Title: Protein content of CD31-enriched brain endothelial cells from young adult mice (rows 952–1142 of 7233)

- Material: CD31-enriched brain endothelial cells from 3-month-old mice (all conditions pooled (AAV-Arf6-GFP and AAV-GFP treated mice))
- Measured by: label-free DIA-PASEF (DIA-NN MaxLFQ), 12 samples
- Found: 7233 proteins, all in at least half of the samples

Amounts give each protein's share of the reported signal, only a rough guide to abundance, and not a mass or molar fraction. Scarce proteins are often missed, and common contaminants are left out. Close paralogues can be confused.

952. Gbp2  0.02%
953. SWISS-PROT:Q5D862  0.02%
954. Mtpn  0.02%
955. Myg1  0.02%
956. Npm1  0.02%
957. Psma4  0.019%
958. Tmed4  0.019%
959. Cpq  0.019%
960. Arl3  0.019%
961. Psmc2  0.019%
962. Sf3b1  0.019%
963. Set  0.019%
964. Dhrs7  0.019%
965. Eif3b  0.019%
966. Bub3  0.019%
967. Rpl22  0.019%
968. Aldh1l1  0.019%
969. Sypl1  0.019%
970. Arhgap35  0.019%
971. Macrod1  0.019%
972. Icam2  0.019%
973. Dynll2  0.019%
974. Ufd1  0.019%
975. Kars1  0.019%
976. Cdk17  0.019%
977. Itga7  0.019%
978. Txndc5  0.019%
979. Polr1c  0.019%
980. Exoc4  0.019%
981. Sfxn1  0.019%
982. Ghitm  0.019%
983. Sec23a  0.019%
984. Crk  0.019%
985. SWISS-PROT:Q2UVX4  0.019%
986. Rps29  0.019%
987. Mapre1  0.019%
988. Anp32b  0.019%
989. Lrpprc  0.019%
990. Psmb2  0.019%
991. Psmb1  0.019%
992. Kank3  0.019%
993. Gpx1  0.018%
994. Nap1l4  0.018%
995. Slc23a2  0.018%
996. Cox7a1  0.018%
997. Ide  0.018%
998. Pcmt1  0.018%
999. Naca  0.018%
1000. Dpp7  0.018%
1001. Hras  0.018%
1002. Prpf8  0.018%
1003. Itpr1  0.018%
1004. Eif4a3  0.018%
1005. Mob1b/Mob1a  0.018%
1006. Ddx1  0.018%
1007. Rps6  0.018%
1008. Farsb  0.018%
1009. Eno3  0.018%
1010. Ech1  0.018%
1011. Psme2  0.018%
1012. Glyr1  0.018%
1013. Capza1  0.018%
1014. Banf1  0.018%
1015. Cert1  0.018%
1016. Ahcyl1  0.018%
1017. CON237  0.018%
1018. SWISS-PROT:Q95M17  0.018%
1019. Dnm1l  0.018%
1020. Ablim1  0.018%
1021. Akr7a2  0.018%
1022. Mtnd4  0.018%
1023. Sncg  0.018%
1024. Eprs1  0.018%
1025. Vps45  0.018%
1026. Myo1c  0.018%
1027. Cdc37  0.018%
1028. Pgls  0.018%
1029. Lpcat3  0.018%
1030. Mccc1  0.018%
1031. Hpcal1  0.017%
1032. Rpl5  0.017%
1033. Dlg1  0.017%
1034. Acss3  0.017%
1035. Sec13  0.017%
1036. Psmc4  0.017%
1037. Copb2  0.017%
1038. Grhpr  0.017%
1039. Rdh5  0.017%
1040. Slc1a6/Slc1a3  0.017%
1041. Kyat3  0.017%
1042. Hspa1l  0.017%
1043. Utrn  0.017%
1044. Acly  0.017%
1045. Psmb3  0.017%
1046. Arl8b  0.017%
1047. Fbl  0.017%
1048. Gstm2  0.017%
1049. Rad23b  0.017%
1050. Mlycd  0.017%
1051. Rpl27  0.017%
1052. Derl1  0.017%
1053. Ppa1  0.017%
1054. Pgm1  0.017%
1055. Mag  0.017%
1056. Pspc1  0.017%
1057. Chchd2  0.017%
1058. Ergic1  0.017%
1059. Klc1  0.017%
1060. Cope  0.017%
1061. Cr1l  0.017%
1062. Eno2  0.017%
1063. Rhoa  0.017%
1064. Rps15a  0.017%
1065. Dcps  0.017%
1066. Myo7a  0.017%
1067. Pdcd6ip  0.017%
1068. Ddx3x  0.017%
1069. Rps27/Rps27l  0.017%
1070. Cct7  0.017%
1071. Pde2a  0.017%
1072. Snrpd2  0.017%
1073. Rpl7a  0.017%
1074. Nipsnap3b  0.017%
1075. Pgd  0.017%
1076. Api5  0.017%
1077. Dnajb11  0.017%
1078. Macf1  0.017%
1079. Mecp2  0.017%
1080. Synm  0.017%
1081. Tomm70  0.017%
1082. Entpd1  0.017%
1083. Tomm40  0.017%
1084. Septin11  0.017%
1085. Hmox2  0.017%
1086. Syn2  0.017%
1087. Tor1aip1  0.017%
1088. Snrnp200  0.016%
1089. Lsm4  0.016%
1090. Cobll1  0.016%
1091. Cops3  0.016%
1092. Fhl1  0.016%
1093. Higd1b  0.016%
1094. Uso1  0.016%
1095. Psip1  0.016%
1096. Prpf19  0.016%
1097. Gsn  0.016%
1098. Dglucy  0.016%
1099. Atp2a1  0.016%
1100. Rpl15  0.016%
1101. Dhx15  0.016%
1102. Ptgr3  0.016%
1103. Skp1  0.016%
1104. Abce1  0.016%
1105. Rpl19  0.016%
1106. Efhd2  0.016%
1107. Acad10  0.016%
1108. SWISS-PROT:P02666  0.016%
1109. Ndufb8  0.016%
1110. Prrc2a  0.016%
1111. Tpm1  0.016%
1112. Vsnl1  0.016%
1113. Nqo1  0.016%
1114. Sccpdh  0.016%
1115. TREMBL:Q3T052  0.016%
1116. Cfl2  0.016%
1117. Psmd2  0.016%
1118. Cbr4  0.016%
1119. Ppp3cb/Ppp3cc/Ppp3ca  0.016%
1120. Nckap1  0.016%
1121. Tpd52  0.016%
1122. Rps15  0.016%
1123. Sf3b3  0.016%
1124. Snx2  0.016%
1125. Csnk2b  0.016%
1126. Mccc2  0.016%
1127. Nudt7  0.016%
1128. Txn2  0.016%
1129. Ccdc141  0.016%
1130. Rap1gds1  0.016%
1131. Mettl7a1  0.016%
1132. Dnajc8  0.016%
1133. Myof  0.016%
1134. Ociad2  0.016%
1135. Sirt2  0.016%
1136. Lamb2  0.016%
1137. Dctn2  0.016%
1138. Ptbp2  0.016%
1139. Vps13c  0.016%
1140. Cpne3  0.016%
1141. Fn3krp  0.016%
1142. CON231  0.016%